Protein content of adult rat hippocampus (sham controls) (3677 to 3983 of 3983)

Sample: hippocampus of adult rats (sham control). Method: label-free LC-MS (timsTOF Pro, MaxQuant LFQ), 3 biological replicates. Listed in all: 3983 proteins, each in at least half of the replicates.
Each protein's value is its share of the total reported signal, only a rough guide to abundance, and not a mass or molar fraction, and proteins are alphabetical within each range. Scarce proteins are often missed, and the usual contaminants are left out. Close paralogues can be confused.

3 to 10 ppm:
• Adcy5
• Araf
• Asmt
• Bcl11a
• Cdc26
• Chga
• Clcn6
• Clic6
• Commd5
• Cstf2
• Fmnl1_predicted
• Fuca
• Gigyf1
• Hdac4
• Hmgn5b
• Igbp1
• Mast3
• Mrpl21
• Mrpl4_predicted
• Ncln
• Nubp1
• Nudt14
• Numb
• Rabep2
• Rbm3
• rCG_50309
• Rem2
• Retsat
• RGD1305776
• RGD1310660
• RGD1311907_predicted
• Rusf1
• Slc1a1
• Slc39a6
• Smyd5
• Stambpl1
• Stk38l
• Supv3l1
• Swap70
• Tp53bp2

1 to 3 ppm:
• AABR07065823.2
• Aasdh
• Adam8_predicted
• Adcy2
• Adhfe1
• Aftph
• Ahi1
• Akap8l
• Ank3
• Ankrd29
• Apoa2
• Arhgdib
• Arhgef6
• Arid1a
• Ark2n
• Atg16l1
• Bcar1
• Bcat2
• Bicd2
• Borcs5
• Borcs7
• C1qb
• Cadps2
• Cbl
• Cbln4
• Cc2d1b
• Ccdc28a
• Cdk18
• Cfi
• Clptm1l
• Clptm1_predicted
• Clstn3
• Cnot4
• Col18a1
• Coro6
• Cpeb4
• Crabp1
• Cracd
• Cyb5r2
• Cygb
• Cyp7b1
• Dab2ip
• Dnajc3
• Dr1
• Dtnbp1
• Dusp19
• Efnb1
• ENSRNOG00000064086
• Faim
• Fam107a
• Fcho2
• Fdx1
• Fen1
• Fhl2
• Flrt2
• Fubp3
• Galns
• Gcc2
• Gfer
• Gjc2
• Gpx3
• Grk3
• Grk6
• Grm1
• Gskip
• Gstm2
• Gtf2i
• Hmg20a
• Hmgb3
• Hs1bp1
• Hscb
• Htra1
• Ilk
• Ilvbl_predicted
• Inhca
• Itih5
• Jakmip1
• Kazn
• Kcmf1
• Kcnc2
• Kcnd3
• Lgals3
• Lgi2
• Lgmn
• Lmcd1_predicted
• LOC309957
• LOC312863
• Lpgat1
• Lsm14a
• Lyk5
• Meak7
• Mfsd6
• MGC124653
• MGC94954
• Mpdz
• Mrpl14_predicted
• Mrpl50_predicted
• Mrpl58
• Mrps2_predicted
• Msrb2
• Mtrf1l
• Mustn1
• Mvp
• Naa25
• Ndufaf1
• Nf2
• Nhsl2
• Nkiras1
• Nola2_predicted
• Nolc1
• Nrip2
• Nritp
• Nudt15
• Nufip2
• Nup205_predicted
• Nup43
• Nup54
• Nup98
• Ogfr
• P2rx7
• Pak5
• Pbld
• Pcdh19
• Pde4a
• Pdzd8
• Peg3
• Pgm5
• Pigs
• Pik3cb
• Pik3r2
• Pja1
• Pkn1
• Plekha6_predicted
• Plxna2
• Polr2i_predicted
• Ppat
• Ppp1r8
• Prpf31
• Psd2_predicted
• Ptgr3
• Ptpn5
• Ptprj
• Pxn
• Q6AY72 (UPF0449 protein C19orf25 homolog)
• Rab30
• Rb1cc1
• Rbm12
• rCG_20227
• rCG_21437
• rCG_26049
• rCG_28930
• rCG_29619
• rCG_29711
• rCG_30380
• rCG_36372
• rCG_37417
• rCG_38360
• rCG_43762
• rCG_43995
• rCG_45627
• rCG_47487
• rCG_50860
• rCG_55892
• rCG_57672
• rCG_62600
• RGD1304977_predicted
• RGD1305246
• RGD1305713
• RGD1306215_predicted
• RGD1306599_predicted
• RGD1307772
• RGD1307935
• RGD1309138_predicted
• RGD1309359_predicted
• RGD1309698_predicted
• RGD1309979_predicted
• RGD1311909_predicted
• RGD1560608_predicted
• RGD1560938_predicted
• RGD1561926_predicted
• RGD1562348_predicted
• Rmnd5a
• Rpa2
• S100a8
• Sart1
• Scn8a
• Sdk2
• Sdpr
• Sec11l3
• Serpina3k
• Serpine2
• Serpini1
• Sf3b6
• Shc3
• Shf
• Smarca4
• Smcr8
• Snip
• Snx7
• Son
• Sos1
• Spast
• Spock1
• Spred1
• Sqor
• Ss18l1
• Ssrp1
• Sv2c
• Tacc1
• Taco1
• Tanc1
• Tbc1d13
• Tiam1
• Triap1
• Trip12
• Ube2g1
• Ubxn2b
• Usp4
• Vasp
• Vtn
• Washc1
• Wbp11
• Ypel5
• Zfp330
• Zfp638
• Zmym3
• Zyg11b

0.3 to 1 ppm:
• Bgn
• Cavin3
• Ccdc85c
• Cgref1
• Csdc2
• Ctsh
• Dlg1
• Emilin2
• Fgfr1op2
• Gstm6
• H1f0
• Lsp1
• Mettl27
• Micall1
• Naprt
• Necap2
• Pals1
• Pdlim1
• Pitpnm3
• Ppp1r14c
• Prelp
• Prex2
• Pwp1
• rCG_30397
• rCG_56007
• Sra1
• Stx17
• Synpo2
• Tab1
• Trim36
• Ttpal
• Vwa1
• Zbtb20_predicted
• Zc3h14
• Zfp326
• Zpr1

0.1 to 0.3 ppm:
• A1bg (Alpha-1-B glycoprotein)
• Dab1 (Disabled homolog 1 (Drosophila), isoform CRA_b)
• ENSRNOG00000065518 (phosphopyruvate hydratase)
• Ssbp2 (Single-stranded DNA binding protein 2)